Ovary compared with brain in female Astatotilapia calliptera (rows 1–192 of 771)

Ovaries and brains from adult female Astatotilapia calliptera, a Lake Malawi cichlid, were compared by label-free mass spectrometry of whole-tissue lysates. The contrast highlights proteins specific to the ovary, with its oocytes, yolk and follicle layers, against those of neural tissue. The study was looking for germline factors that silence transposable elements.

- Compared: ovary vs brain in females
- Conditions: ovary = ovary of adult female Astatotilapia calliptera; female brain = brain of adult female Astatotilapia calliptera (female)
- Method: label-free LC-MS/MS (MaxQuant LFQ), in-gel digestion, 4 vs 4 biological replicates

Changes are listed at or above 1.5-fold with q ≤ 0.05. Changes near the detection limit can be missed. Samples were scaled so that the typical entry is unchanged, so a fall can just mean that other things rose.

Of 1611 proteins compared, 426 were higher and 345 lower in “ovary” than in “female brain”.

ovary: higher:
- vitellogenin-like (ENSACLP00000002738.1) — 1400-fold, 4/4 agree
- elongation factor 1-al (si:dkey-37o8.1) [ENSACLP00000005251.1] — 940-fold, 4/4 agree
- calponin 1 (cnn1b) [ENSACLP00000003486.1] — 590-fold, 3/3 agree
- ENSACLP00000026631.1 — 300-fold, 4/4 agree
- 2,4-dienoyl-CoA reductase 2 (decr2) [ENSACLP00000016861.1] — 210-fold, 4/4 agree
- vitellogenin-2-like (ENSACLP00000002659.1) — 180-fold, 4/4 agree
- caveolin 1 (cav1) [ENSACLP00000018456.1] — 170-fold, 3/3 agree
- phosphoglucomutase-like protein (pgm5) [ENSACLP00000022957.1] — 160-fold, 4/4 agree
- annexin A2-A-like (anxa2a) [ENSACLP00000027570.1] — 110-fold, 4/4 agree
- P43 5S RNA-binding pro (si:dkey-208k4.2) [ENSACLP00000003045.1] — 110-fold, 4/4 agree
- glutathione S-transferase th (gstt1a) [ENSACLP00000000195.1] — 96-fold, 4/4 agree
- transgelin (tagln) [ENSACLP00000016526.1] — 81-fold, 4/4 agree
- transmembrane protein 43 (TMEM43) [ENSACLP00000031199.1] — 80-fold, 2/2 agree
- leukocyte cell-derived chemotaxin-2-like (ENSACLP00000024198.1) — 73-fold, 4/4 agree
- vinculin a (vcla) [ENSACLP00000009083.1] — 72-fold, 4/4 agree
- LIM and SH3 domain protein 1-like (ENSACLP00000037651.1) — 68-fold, 3/3 agree
- ENSACLP00000035272.1 — 63-fold, 3/3 agree
- laminin, gamma 1 (lamc1) [ENSACLP00000033091.1] — 49-fold, 2/2 agree
- abhydrolase domain containing 5 (ABHD5) [ENSACLP00000011450.1] — 41-fold, 4/4 agree
- fatty acid-binding protein, (fabp11a) [ENSACLP00000022820.1] — 40-fold, 4/4 agree
- uncharacterized LOC113022231 (ENSACLP00000013761.1) — 39-fold, 4/4 agree
- lumican (lum) [ENSACLP00000033184.1] — 35-fold, 4/4 agree
- UDP-N-acetylhexosamine pyrophosp (uap1l1) [ENSACLP00000016128.1] — 31-fold, 2/2 agree
- aminopeptidase Ey-like (ANPEP) [ENSACLP00000028823.1] — 31-fold, 4/4 agree
- protein S100-P-like (s100a10b) [ENSACLP00000028184.1] — 30-fold, 4/4 agree
- alpha-2-macroglobulin-like (ENSACLP00000019382.1) — 29-fold, 4/4 agree
- nidogen 1 (nid1a) [ENSACLP00000034477.1] — 29-fold, 3/3 agree
- plasma protease C1 inhibitor (serping1) [ENSACLP00000025462.1] — 29-fold, 4/4 agree
- macrophage-capping protein-like (capgb) [ENSACLP00000008272.1] — 28-fold, 4/4 agree
- EH domain containing 2 (EHD2) [ENSACLP00000031992.1] — 27-fold, 3/3 agree
- 3 beta-hydroxysteroid dehydroge (hsd3b1) [ENSACLP00000025375.1] — 27-fold, 4/4 agree
- myosin, light chain kinase a (mylka) [ENSACLP00000015147.1] — 25-fold, 4/4 agree
- serpin family E member 2 (serpine2) [ENSACLP00000020986.1] — 24-fold, 4/4 agree
- serpin family C member 1 (serpinc1) [ENSACLP00000031331.1] — 23-fold, 4/4 agree
- myeloid-specific peroxidase (mpx) [ENSACLP00000026800.1] — 23-fold, 4/4 agree
- ENSACLP00000016412.1 — 22-fold, 4/4 agree
- ictacalcin-like (ENSACLP00000014597.1) — 20-fold, 2/2 agree
- N-acetylglucosamine-6-sulfatase-l (gnsb) [ENSACLP00000021999.1] — 20-fold, 4/4 agree
- alpha-L-fucosidase 1 (fuca1.2) [ENSACLP00000005192.1] — 20-fold, 2/2 agree
- filamin C, gamma a (actin bindi (flnca) [ENSACLP00000006686.1] — 20-fold, 3/3 agree
- calpain-1 catalytic subunit (zgc:55262) [ENSACLP00000022082.1] — 19-fold, 2/2 agree
- cofilin-2-like (ENSACLP00000037774.1) — 19-fold, 4/4 agree
- nephrosin (npsn) [ENSACLP00000001344.1] — 18-fold, 4/4 agree
- mannose-binding protein C-like (ENSACLP00000037839.1) — 18-fold, 4/4 agree
- Niemann-Pick disease, type C2 (npc2) [ENSACLP00000035355.1] — 18-fold, 4/4 agree
- caveolae-associated protein (cavin1b) [ENSACLP00000000803.1] — 17-fold, 3/3 agree
- beta-glucuronidase-like (gusb) [ENSACLP00000009634.1] — 17-fold, 4/4 agree
- ependymin-like (ENSACLP00000016382.1) — 17-fold, 4/4 agree
- ENSACLP00000037526.1 — 16-fold, 4/4 agree
- glycine decarboxylase (gldc) [ENSACLP00000029148.1] — 16-fold, 4/4 agree
- annexin A10 (anxa5b) [ENSACLP00000039163.1] — 16-fold, 4/4 agree
- glyceraldehyde-3-phosphate deh (gapdh) [ENSACLP00000035477.1] — 16-fold, 4/4 agree
- fructose-bisphosphate aldolase (aldob) [ENSACLP00000013678.1] — 16-fold, 2/2 agree
- complement 4B (Chido blood grou (c4b) [ENSACLP00000003027.1] — 15-fold, 4/4 agree
- LSM1 homolog, mRNA degradation (lsm1) [ENSACLP00000016725.1] — 15-fold, 2/2 agree
- complement component c3b, tande (c3b.2) [ENSACLP00000016006.1] — 15-fold, 4/4 agree
- complement component 1, r subco (c1r) [ENSACLP00000035912.1] — 15-fold, 4/4 agree
- phosphoribosylformylglycinamidin (pfas) [ENSACLP00000016813.1] — 15-fold, 4/4 agree
- ENSACLP00000013998.1 — 15-fold, 4/4 agree
- plectin-like (plecb) [ENSACLP00000033575.1] — 15-fold, 3/3 agree
- vinculin (vclb) [ENSACLP00000010659.1] — 14-fold, 4/4 agree
- protein Z-depende (si:ch1073-416d2.3) [ENSACLP00000032753.1] — 14-fold, 4/4 agree
- integrin subunit alpha 1 (itga1) [ENSACLP00000002491.1] — 14-fold, 3/3 agree
- filamin A, alpha (actin bindin (flna) [ENSACLP00000000615.1] — 13-fold, 4/4 agree

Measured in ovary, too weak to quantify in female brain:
- vitellogenin-like (vtg3) [ENSACLP00000001530.1] — 4/4 replicates
- acetylserotonin O-methyltransf (asmt) [ENSACLP00000028891.1] — 4/4 replicates
- ENSACLP00000038649.1 — 4/4 replicates
- myelin P2 protein-like (fabp11b) [ENSACLP00000008326.1] — 4/4 replicates
- NAD(P)H dehydrogenase (ENSACLP00000002367.1) — 4/4 replicates
- Y-box binding protein 2 (YBX2) [ENSACLP00000006595.1] — 4/4 replicates
- elastase-1-like (ENSACLP00000030980.1) — 4/4 replicates
- N-ribosyldihydronicotinamide:quin (NQO2) [ENSACLP00000002405.1] — 4/4 replicates
- ornithine carbamoyltransferase (otc) [ENSACLP00000004466.1] — 4/4 replicates
- insulin like growth factor 2 (igf2bp3) [ENSACLP00000000083.1] — 4/4 replicates
- complement C8 beta chain (c8b) [ENSACLP00000021275.1] — 4/4 replicates
- glycine N-methyltransferase (gnmt) [ENSACLP00000030408.1] — 4/4 replicates
- lysozyme C-like (LYZ) [ENSACLP00000016309.1] — 4/4 replicates
- low-density lipoprotein receptor-related protein 2 (ENSACLP00000003222.1) — 4/4 replicates
- cathepsin A (ctsa) [ENSACLP00000021752.1] — 4/4 replicates
- biorientation of chromosomes in cell division 1 (ENSACLP00000011813.1) — 4/4 replicates
- lectin-like (ENSACLP00000006374.1) — 4/4 replicates
- inter-alpha-trypsin inhibitor (itih2) [ENSACLP00000020815.1] — 4/4 replicates
- alcohol dehydrogenase 1-like (ENSACLP00000032918.1) — 4/4 replicates
- protein LSM14 homolog B-B-lik (LSM14B) [ENSACLP00000028995.1] — 4/4 replicates
- monoacylglycerol lipa (si:ch211-117n7.7) [ENSACLP00000028549.1] — 4/4 replicates
- putative serine protease K12 (prss16) [ENSACLP00000021006.1] — 4/4 replicates
- galectin-3-like (ENSACLP00000039387.1) — 4/4 replicates
- cystatin-B-like (ENSACLP00000039993.1) — 4/4 replicates
- ENSACLP00000028918.1 — 4/4 replicates
- serine hydroxymethyltransferase (shmt1) [ENSACLP00000015215.1] — 4/4 replicates
- basement membrane-specific heparan sulfate prote (ENSACLP00000036246.1) — 4/4 replicates
- extracellular matrix protein 1 (ecm1b) [ENSACLP00000026063.1] — 4/4 replicates
- uncharacterized LOC113006940 (zpax1) [ENSACLP00000033732.1] — 4/4 replicates
- ENSACLP00000002951.1 — 4/4 replicates
- aldose reductase-like (akr1b1.1) [ENSACLP00000002646.1] — 4/4 replicates
- SIL1 nucleotide exchange factor (sil1) [ENSACLP00000006304.1] — 4/4 replicates
- cytosolic non-specific dipepti (cndp2) [ENSACLP00000017241.1] — 4/4 replicates
- ENSACLP00000028058.1 — 4/4 replicates
- secretory carrier-associated (scamp2) [ENSACLP00000035309.1] — 4/4 replicates
- hydroxysteroid (17-beta) dehydr (hsd17b1) [ENSACLP00000004855.1] — 4/4 replicates
- ribonucleoside-diphosphate redu (rrm1) [ENSACLP00000023433.1] — 4/4 replicates
- pyroglutamyl-peptidase 1-lik (pgpep1) [ENSACLP00000010560.1] — 4/4 replicates
- eukaryotic translation initiati (eif4ea) [ENSACLP00000014672.1] — 4/4 replicates
- arylamine N-acetyltransferase, pineal gland isoz (ENSACLP00000026144.1) — 4/4 replicates
- PAT1 homolog 2 (patl2) [ENSACLP00000015159.1] — 4/4 replicates
- phenazine biosynthesis-like dom (PBLD) [ENSACLP00000012358.1] — 4/4 replicates
- matrix metallopeptidase 15a (mmp15a) [ENSACLP00000016962.1] — 4/4 replicates
- inositol monophosphatase 1-like (ENSACLP00000008703.1) — 4/4 replicates
- phospholipase B-like 1 (plbd1) [ENSACLP00000022737.1] — 4/4 replicates
- coagulation factor XIII A chain (ENSACLP00000027622.1) — 4/4 replicates
- gamma-glutamyltra (si:dkey-222h21.12) [ENSACLP00000025533.1] — 4/4 replicates
- very low density lipoprotein re (vldlr) [ENSACLP00000001204.1] — 4/4 replicates
- legumain (lgmn) [ENSACLP00000040585.1] — 4/4 replicates
- low choriolytic enzyme-like (ENSACLP00000013232.1) — 4/4 replicates
- nidogen-1-like (nid1b) [ENSACLP00000027294.1] — 4/4 replicates
- acyl-CoA synthetase long chain f (acsl5) [ENSACLP00000037447.1] — 4/4 replicates
- gamma-interferon-inducible ly (ifi30) [ENSACLP00000010980.1] — 4/4 replicates
- zona pellucida glycoprotein (zp3f.2) [ENSACLP00000029688.1] — 4/4 replicates
- dipeptidyl peptidase 7 (dpp7) [ENSACLP00000026933.1] — 4/4 replicates
- scavenger receptor class B membe (scarb1) [ENSACLP00000022652.1] — 4/4 replicates
- cytochrome c-b (cycsb) [ENSACLP00000012322.1] — 4/4 replicates
- retinoid-binding protein 7-like (cenps) [ENSACLP00000020421.1] — 4/4 replicates
- proteoglycan 4-like (prg4b) [ENSACLP00000014942.1] — 4/4 replicates
- iduronate 2-sulfatase (ids) [ENSACLP00000031920.1] — 4/4 replicates
- inter-alpha-trypsin inhibitor h (ITIH3) [ENSACLP00000026374.1] — 4/4 replicates
- oogenesis-related gene (org) [ENSACLP00000033977.1] — 4/4 replicates
- protein AMBP-like (ambp) [ENSACLP00000032420.1] — 4/4 replicates
- nuclear autoantigenic sperm pr (nasp) [ENSACLP00000040270.1] — 4/4 replicates

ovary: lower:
- glial fibrillary acidic protein (gfap) [ENSACLP00000036720.1] — 7500-fold, 4/4 agree
- flj13639 [ENSACLP00000020903.1] — 2200-fold, 4/4 agree
- microtubule-associated protei (map1ab) [ENSACLP00000035300.1] — 2000-fold, 3/3 agree
- low molecular weight neuron (zgc:65851) [ENSACLP00000004199.1] — 1400-fold, 2/2 agree
- myelin protein zero (mpz) [ENSACLP00000005868.1] — 1300-fold, 3/3 agree
- ependymin-1-like (ENSACLP00000017313.1) — 750-fold, 3/3 agree
- myelin basic protein-like (ENSACLP00000032915.1) — 620-fold, 4/4 agree
- neurofilament heavy (ENSACLP00000003394.1) — 410-fold, 2/2 agree
- 4-aminobutyrate aminotransferas (abat) [ENSACLP00000003829.1] — 340-fold, 2/2 agree
- internexin neuronal intermediate (inab) [ENSACLP00000027286.1] — 230-fold, 3/3 agree
- neurofilament light (NEFL) [ENSACLP00000034566.1] — 210-fold, 2/2 agree
- CD59 glycoprotein-like (cd59) [ENSACLP00000005686.1] — 150-fold, 2/2 agree
- glutamate recepto (si:ch211-251b21.1) [ENSACLP00000001443.1] — 120-fold, 3/3 agree
- voltage-dependent anion-selecti (VDAC3) [ENSACLP00000035538.1] — 110-fold, 3/3 agree
- dihydropyrimidinase-related (dpysl5b) [ENSACLP00000040685.1] — 89-fold, 3/3 agree
- neurofilament, light polypepti (neflb) [ENSACLP00000024993.1] — 76-fold, 2/2 agree
- spectrin beta chain, non-ery (sptbn2) [ENSACLP00000023464.1] — 71-fold, 2/2 agree
- reticulon 1 (rtn1b) [ENSACLP00000030444.1] — 61-fold, 2/2 agree
- si:ch211-137a8.4 [ENSACLP00000018471.1] — 61-fold, 2/2 agree
- myristoylated alanine rich pr (MARCKS) [ENSACLP00000028335.1] — 57-fold, 2/2 agree
- TBC1 domain family, member 24 (tbc1d24) [ENSACLP00000015376.1] — 51-fold, 2/2 agree
- rho GTPase-activating protein 1-like (ENSACLP00000011926.1) — 51-fold, 2/2 agree
- semaphorin-7A-lik (si:ch211-113g11.6) [ENSACLP00000006119.1] — 51-fold, 2/2 agree
- rab GDP dissociation inhibitor a (gdi1) [ENSACLP00000025406.1] — 50-fold, 3/3 agree
- ATPase Na+/K+ transporting su (ATP1A1) [ENSACLP00000034921.1] — 49-fold, 2/2 agree
- isocitrate dehydrogenase (idh2) [ENSACLP00000030801.1] — 43-fold, 3/3 agree
- pyridoxal kinase-like (pdxka) [ENSACLP00000031523.1] — 40-fold, 3/3 agree
- neural cell adhesion molecul (ncam1b) [ENSACLP00000011887.1] — 40-fold, 2/2 agree
- creatine kinase, brain b (ckbb) [ENSACLP00000024134.1] — 40-fold, 4/4 agree
- 14-3-3 protein gamma-B (ywhag2) [ENSACLP00000005394.1] — 36-fold, 2/2 agree
- plectin a (pleca) [ENSACLP00000001273.1] — 35-fold, 4/4 agree
- flotillin-1 (flot1a) [ENSACLP00000030270.1] — 33-fold, 2/2 agree
- phosphoglycerate mutase 1-like (ENSACLP00000015476.1) — 32-fold, 4/4 agree
- sideroflexin-1-like (sfxn3) [ENSACLP00000016873.1] — 31-fold, 2/2 agree
- triosephosphate isomerase (tpi1a) [ENSACLP00000022837.1] — 28-fold, 3/3 agree
- ATPase H+ transporting V1 s (atp6v1h) [ENSACLP00000019772.1] — 27-fold, 2/2 agree
- DnaJ (Hsp40) homolog, subfamily (dnajc5ab) [ENSACLP00000012909.1] — 27-fold, 2/2 agree
- treacle protein-like (ENSACLP00000002089.1) — 26-fold, 3/3 agree
- fatty acid synthase (fasn) [ENSACLP00000037597.1] — 26-fold, 3/3 agree
- 14-3-3 protein gamma-1 (ywhag1) [ENSACLP00000007855.1] — 25-fold, 2/2 agree
- NADH:ubiquinone oxidoreductas (ndufa7) [ENSACLP00000036572.1] — 22-fold, 2/2 agree
- discs, large homolog 3 (Drosoph (dlg3) [ENSACLP00000028242.1] — 21-fold, 3/3 agree
- pyruvate dehydrogenase complex, (pdhx) [ENSACLP00000001017.1] — 21-fold, 2/2 agree
- adenylate kinase 1 (ak1) [ENSACLP00000013415.1] — 21-fold, 2/2 agree
- V-type proton ATPase subuni (atp6v1ba) [ENSACLP00000008102.1] — 20-fold, 4/4 agree
- phosphatidylinositol-5-phosp (pip4k2aa) [ENSACLP00000032442.1] — 20-fold, 2/2 agree
- mannose phosphate isomerase (mpi) [ENSACLP00000035379.1] — 19-fold, 2/2 agree
- NDRG family member 2 (ndrg2) [ENSACLP00000001391.1] — 19-fold, 3/3 agree
- dihydropyrimidinase-related p (DPYSL2) [ENSACLP00000015844.1] — 19-fold, 4/4 agree
- thy-1 membrane glycoprotein-like (ENSACLP00000030683.1) — 18-fold, 2/2 agree
- ATPase H+ transporting acces (atp6ap1a) [ENSACLP00000014751.1] — 18-fold, 2/2 agree
- syntaxin binding protein 6 (stxbp6) [ENSACLP00000018207.1] — 18-fold, 2/2 agree
- acetyl-CoA acetyltransferase 2 (acat2) [ENSACLP00000030877.1] — 17-fold, 4/4 agree
- ENSACLP00000028508.1 — 17-fold, 3/3 agree
- NAD(P) transhydrogenase, mitocho (nnt) [ENSACLP00000028703.1] — 17-fold, 3/3 agree
- NADH:ubiquinone oxidoreductase c (ndufs3) [ENSACLP00000012799.1] — 17-fold, 4/4 agree
- heterogeneous nuclear ribon (hnrnpa3) [ENSACLP00000012489.1] — 17-fold, 2/2 agree
- calcium voltage-gated chan (cacna2d2a) [ENSACLP00000020912.1] — 16-fold, 2/2 agree
- ATP synthase peripheral stalk (atp5po) [ENSACLP00000010565.1] — 16-fold, 4/4 agree
- CD9 antigen-like (cd9b) [ENSACLP00000013300.1] — 16-fold, 2/2 agree
- cytochrome c oxidase subunit (cox4i1) [ENSACLP00000009189.1] — 16-fold, 2/2 agree
- tubulin beta-2A chain-like (tubb2) [ENSACLP00000031865.1] — 16-fold, 4/4 agree
- cytochrome c oxidase subunit 6 (cox6b1) [ENSACLP00000019035.1] — 16-fold, 2/2 agree
- toll interacting protein (tollip) [ENSACLP00000000019.1] — 15-fold, 2/2 agree

Higher in ovary are vitellogenins, an oocyte-type elongation factor 1-alpha and the 5S RNA-binding protein P43, which store ribosomal components in fish and frog oocytes, and Y-box binding protein 2, an oocyte mRNA-storage protein. Smooth muscle proteins such as calponin, transgelin and caveolin likely come from the ovarian wall, while the lower side is brain markers: glial fibrillary acidic protein, myelin proteins and neurofilaments. Yolk limits detection depth in ovary, so many proteins were not detected there.